KNG1 (Kininogen-1), Homo sapiens [P01042] (entries 1 to 170 of 341)

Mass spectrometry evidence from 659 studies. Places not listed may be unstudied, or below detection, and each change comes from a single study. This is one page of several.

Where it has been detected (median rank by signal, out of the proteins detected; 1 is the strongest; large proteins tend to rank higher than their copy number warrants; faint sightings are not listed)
- urine  no. 6 of 670 (17 studies, middle half 5 to 9)
- surgical drain fluid  no. 18 of 1700 (1 study)
- amniotic fluid  no. 22 of 1700 (2 studies, 13 to 32)
- drain fluid  no. 23 of 1500 (1 study)
- kidney perfusate  no. 13 of 310 (1 study)
- synovial membrane  no. 75 of 7000 (1 study)
- aortic valve  no. 65 of 3800 (1 study)
- lymph node perfusate  no. 46 of 1500 (1 study)
- follicular fluid  no. 31 of 590 (2 studies, 21 to 41)
- bronchoalveolar lavage fluid  no. 56 of 1800 (5 studies, 51 to 410)
- gingival crevicular fluid (Homo sapiens with microbial community)  no. 68 of 2500 (1 study)
- vitreous humor  no. 34 of 600 (4 studies, 25 to 81)
- bronchoalveolar lavage fluid (Homo sapiens with Severe acute respiratory syndrome coronavirus 2)  no. 38 of 720 (1 study)
- nasal secretions  no. 58 of 1400 (1 study)
- synovial fluid  no. 28 of 310 (3 studies, 27 to 30)
- sonicate fluid  no. 76 of 1900 (2 studies, 43 to 110)
- uterine fluid  no. 88 of 2400 (1 study)
- blood serum  no. 32 of 310 (37 studies, middle half 25 to 36)
- cerebrospinal fluid  no. 48 of 680 (34 studies, middle half 37 to 62)
- aqueous humor  no. 51 of 700 (7 studies, 32 to 64)
- blood plasma  no. 34 of 310 (82 studies, middle half 28 to 40)
- IVF culture medium  no. 20 of 88 (1 study)
- dentin  no. 25 of 120 (1 study)
- cord blood plasma  no. 29 of 150 (1 study)
- platelet-rich fibrin  no. 32 of 180 (1 study)
- gingival crevicular fluid  no. 71 of 880 (1 study)
- wound fluid  no. 66 of 750 (1 study)
- seminal vesicle  no. 110 of 1800 (1 study)
- blood plasma (Homo sapiens with Severe acute respiratory syndrome coronavirus 2)  no. 43 of 290 (1 study)
- exhaled breath condensate (Homo sapiens with Mycobacterium tuberculosis)  no. 40 of 240 (1 study)
- exhaled breath condensate  no. 43 of 270 (1 study)
- metastatic pancreatic ductal adenocarcinoma tumor  no. 220 of 7000 (1 study)
- lymph node  no. 130 of 2000 (1 study)
- articular cartilage  no. 180 of 3800 (2 studies)
- skull  no. 190 of 4200 (2 studies, 95 to 280)
- blood  no. 91 of 950 (3 studies, 58 to 210)
- breast  no. 140 of 2300 (4 studies, 120 to 320)
- decidua  no. 130 of 1900 (1 study)
- pancreatic tumor  no. 220 of 5100 (4 studies, 130 to 320)
- anus  no. 160 of 2600 (1 study)
- breast milk  no. 67 of 460 (1 study)
- right atrium  no. 240 of 5200 (2 studies, 210 to 260)
- seroma fluid  no. 49 of 210 (1 study)
- femoral artery  no. 210 of 3600 (1 study)
- dental pulp  no. 100 of 870 (1 study)
- coronary artery  no. 110 of 880 (1 study)
- cerebrospinal fluid (Homo sapiens with Streptococcus pneumoniae)  no. 46 of 160 (1 study)
- vertebral bone  no. 70 of 360 (1 study)
- left atrium  no. 270 of 5300 (1 study)
- pancreatic tumor stroma  no. 160 of 1900 (1 study)
- carotid atherosclerotic plaque  no. 210 of 3000 (2 studies, 91 to 320)
- tooth dentine  no. 41 of 120 (1 study)
- thoracic aorta  no. 310 of 6800 (1 study)
- bile  no. 170 of 2000 (2 studies, 160 to 180)
- olfactory mucosa  no. 230 of 3300 (1 study)
- ovary  no. 200 of 2300 (1 study)
- pleura  no. 320 of 5500 (1 study)
- tear fluid and conjunctival cells  no. 140 of 1100 (1 study)
- ovarian carcinoma  no. 290 of 4400 (1 study)
- tear fluid  no. 210 of 2100 (8 studies, middle half 180 to 230)
- liver metastasis  no. 390 of 7000 (1 study)
- skull bone marrow  no. 310 of 4300 (1 study)
- skin  no. 250 of 2400 (14 studies, middle half 180 to 350)
- paraganglioma  no. 310 of 3500 (1 study)
- abdominal aorta  no. 130 of 600 (1 study)
- tumor interstitial fluid  no. 200 of 1400 (2 studies, 160 to 240)
- sural nerve  no. 160 of 920 (1 study)
- subcutaneous adipose tissue  no. 310 of 3100 (4 studies, 150 to 2500)
- appendix  no. 260 of 2000 (1 study)
- mitral valve  no. 250 of 1900 (2 studies, 52 to 460)
- colon submucosa/wall  no. 320 of 3000 (1 study)
- dermis  no. 260 of 1800 (2 studies, 140 to 380)
- skeletal muscle interstitial fluid  no. 120 of 380 (1 study)
- dermal interstitial fluid  no. 220 of 1300 (1 study)
- jaw bone  no. 86 of 190 (1 study)
- trigeminal ganglion  no. 300 of 2300 (1 study)
- lung  no. 340 of 2900 (10 studies, middle half 260 to 980)
- thyroid gland  no. 420 of 4100 (2 studies, 360 to 480)
- muscle-tendon tissue  no. 360 of 3000 (1 study)
- thrombus  no. 270 of 1800 (2 studies, 260 to 290)
- visceral adipose tissue  no. 310 of 2300 (3 studies, 100 to 350)
- carotid artery  no. 240 of 1300 (2 studies, 120 to 350)
- chorionic villus  no. 180 of 680 (1 study)
- mammary gland  no. 220 of 950 (1 study)
- glomeruli  no. 460 of 3800 (2 studies, 230 to 680)
- intervertebral disc  no. 270 of 1400 (1 study)
- kidney tubulointerstitium  no. 620 of 6800 (1 study)
- saliva  no. 220 of 750 (12 studies, middle half 150 to 280)
- outer annulus fibrosus  no. 310 of 1500 (1 study)
- oral squamous cell carcinoma  no. 540 of 4600 (1 study)
- left atrial appendage  no. 380 of 2200 (1 study)
- intestine  no. 380 of 2200 (1 study)
- prostate  no. 420 of 2500 (4 studies, 170 to 2200)
- thyroid  no. 370 of 1900 (3 studies, 350 to 750)
- colon mucosa  no. 510 of 3700 (4 studies, 430 to 550)
- kidney stone  no. 170 of 400 (1 study)
- liver perfusate  no. 110 of 170 (1 study)
- intervertebral disc (Homo sapiens with Mycobacterium tuberculosis)  no. 320 of 1400 (1 study)
- ovarian tumor  no. 750 of 7300 (3 studies, 480 to 1200)
- urinary bladder  no. 500 of 3100 (2 studies, 300 to 700)
- left ventricle  no. 650 of 5000 (5 studies, 450 to 1200)
- gastric tumor stroma  no. 370 of 1500 (1 study)
- lymph  no. 150 of 250 (1 study)
- head and neck squamous cell carcinoma tumor  no. 900 of 9200 (1 study)
- saliva (microbial community with Homo sapiens)  no. 310 of 1100 (1 study)
- kidney cortex  no. 640 of 4600 (2 studies, 610 to 670)
- anterior lens capsule  no. 700 of 5500 (1 study)
- meninges  no. 510 of 2800 (2 studies, 180 to 840)
- vertebra  no. 750 of 5700 (1 study)
- placenta  no. 400 of 1600 (3 studies, 250 to 890)
- melanoma  no. 790 of 6100 (2 studies, 780 to 800)
- cerebral thrombus  no. 230 of 530 (1 study)
- nasal mucosa  no. 510 of 2400 (2 studies, 370 to 650)
- arterial media  no. 270 of 670 (1 study)
- cervix  no. 220 of 460 (1 study)
- pancreatic neuroendocrine neoplasm  no. 880 of 7000 (1 study)
- right atrial appendage  no. 660 of 3900 (1 study)
- pelvis bone marrow  no. 780 of 5500 (1 study)
- interventricular septum  no. 780 of 5400 (1 study)
- tumor  no. 840 of 6200 (1 study)
- colon  no. 710 of 4300 (9 studies, middle half 570 to 920)
- naive T cells  no. 800 of 5400 (1 study)
- breast tumor  no. 600 of 3100 (8 studies, middle half 450 to 1000)
- blood neutrophils  no. 610 of 3100 (3 studies, 160 to 960)
- medulloblastoma  no. 960 of 7700 (2 studies, 850 to 1100)
- red blood cells  no. 300 of 710 (2 studies, 290 to 300)
- lung adenocarcinoma  no. 770 of 4800 (2 studies, 500 to 1100)
- left ventricle myocardium  no. 470 of 1700 (2 studies, 340 to 590)
- bile duct  no. 590 of 2800 (2 studies, 490 to 690)
- craniopharyngioma  no. 700 of 3600 (1 study)
- pancreatic tumor epithelium  no. 660 of 3200 (1 study)
- pelvis  no. 870 of 5400 (1 study)
- heart  no. 780 of 4200 (3 studies, 470 to 1100)
- platelets  no. 700 of 3300 (4 studies, 370 to 1300)
- medulloblastoma tumor  no. 1100 of 8300 (1 study)
- metastatic tumor  no. 560 of 2100 (1 study)
- chorionic villi  no. 340 of 770 (1 study)
- oral squamous cell carcinoma tissue  no. 530 of 1700 (1 study)
- hepatocyte spheroids  no. 730 of 3200 (3 studies, 370 to 1400)
- liver  no. 900 of 4700 (20 studies, middle half 760 to 1200)
- sputum  no. 500 of 1400 (4 studies, 200 to 1500)
- glioblastoma tumor  no. 750 of 3100 (1 study)
- lung tumor  no. 920 of 4700 (5 studies, 580 to 2000)
- right ventricle myocardium  no. 690 of 2600 (1 study)
- colorectal tumor  no. 850 of 4000 (5 studies, 760 to 1000)
- NP/inner annulus fibrosus  no. 420 of 990 (1 study)
- fibroblastic foci  no. 610 of 2000 (2 studies, 460 to 770)
- adrenal medulla  no. 680 of 2400 (1 study)
- vagina (microbial community with Homo sapiens)  no. 320 of 520 (1 study)
- glioblastoma  no. 630 of 2000 (4 studies, 230 to 1100)
- esophagus  no. 850 of 3400 (5 studies, 520 to 1300)
- mature scar  no. 560 of 1400 (1 study)
- dental plaque (microbial community with Homo sapiens)  no. 760 of 2500 (1 study)
- pancreatic stroma  no. 700 of 2000 (1 study)
- adrenal gland  no. 1200 of 6300 (3 studies, 850 to 1500)
- ileum  no. 940 of 3500 (1 study)
- skeletal muscle  no. 780 of 2300 (14 studies, middle half 690 to 850)
- tubulointerstitium  no. 600 of 1300 (1 study)
- upper respiratory tract swabs (Homo sapiens with Severe acute respiratory syndrome coronavirus 2)  no. 580 of 1200 (1 study)
- tonsil  no. 1000 of 3600 (2 studies, 120 to 1900)
- kidney  no. 950 of 3100 (8 studies, middle half 360 to 1100)
- vertebra bone marrow  no. 1300 of 5400 (1 study)
- glomerulus  no. 750 of 1800 (5 studies, 400 to 970)
- skeletal muscle fibers  no. 870 of 2300 (6 studies, 410 to 1900)
- peripheral blood mononuclear cells  no. 1500 of 6500 (2 studies)
- melanoma tumor  no. 980 of 2700 (1 study)
- heart left ventricle  no. 1000 of 3100 (5 studies, 520 to 1500)
- lung alveoli  no. 780 of 1700 (1 study)
- dorsal subventricular zone  no. 530 of 770 (1 study)
- spleen  no. 1100 of 3200 (1 study)